Title: Mus musculus Rpain, RPA-interacting protein

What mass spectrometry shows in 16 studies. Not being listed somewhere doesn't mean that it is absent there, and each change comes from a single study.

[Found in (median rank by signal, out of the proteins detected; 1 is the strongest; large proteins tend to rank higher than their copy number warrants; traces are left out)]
- cerebellum | #3300 of 6000 (1 study)
- spinal cord stem cell cultures | #4000 of 7700 (1 study)
- γδT17 cells | #3600 of 6100 (1 study)
- CD8+ T cells | #4400 of 7100 (4 studies, 4100 to 4800)
- blood progenitor cells | #5400 of 8300 (1 study)

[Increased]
- mouse Ba/F3 cells expressing FLT3-ITD with the insertion in the juxtamembrane domain; quizartinib (24 h) vs untreated: 1.5-fold (n=4)
- liver of mice; CDAHFD vs regular chow: quantified only in CDAHFD (n=6)

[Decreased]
- primary B cells from mouse lymph nodes; activated vs naive: 11-fold (n=3)
- CD19+ B cells sorted from lymph nodes of adult C57BL/6 mice; LPS and IL-4 (24 h) vs naive: 4.5-fold (n=3)
- B cells purified from lymph nodes of adult C57BL/6 mice; anti-CD40 (40 h) vs naive: 1.9-fold (n=3)
- B cells purified from lymph nodes of adult C57BL/6 mice; anti-CD40 + IL-4 (40 h) vs naive: 1.9-fold (n=3)
- B cells purified from lymph nodes of adult C57BL/6 mice; anti-IgM + IL-4 (40 h) vs naive: 1.7-fold (n=3)
- cytoplasmic fraction of bone marrow cells from INR leukemic mice co-cultured with bone marrow endothelial cells; Compound 27 Elovl1 inhibitor (5 days) vs vehicle: 1.9-fold (n=3)
- primary hepatocytes isolated from liver of adult male C57BL/6NTac mice and 2D-cultured vs liver of adult male C57BL/6NTac mice; 24 h 2D culture of primary hepatocytes vs whole liver: quantified only in Liver (n=8)
- sorted male germ cells from mouse testis; early pachytene vs zygotene spermatocytes: 3.4-fold (n=3)

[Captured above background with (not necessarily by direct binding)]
- anti-HA pull-downs from mouse B3 pre-B cells; HA-IKZF1 wild-type pull-down vs control cells pull-down: quantified only in IKZF1 wild type (n=3)

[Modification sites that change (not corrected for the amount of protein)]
- S7 phosphorylation (Q9CWY9): mouse Ba/F3 pro-B cells expressing JAK2; JAK2 V617F vs wild-type JAK2, both untreated: 3.8-fold lower (n=4)
- S7 phosphorylation (Q9CWY9): mouse Ba/F3 pro-B cells expressing JAK2; EPO vs untreated, wild-type JAK2: 2.3-fold lower (n=4)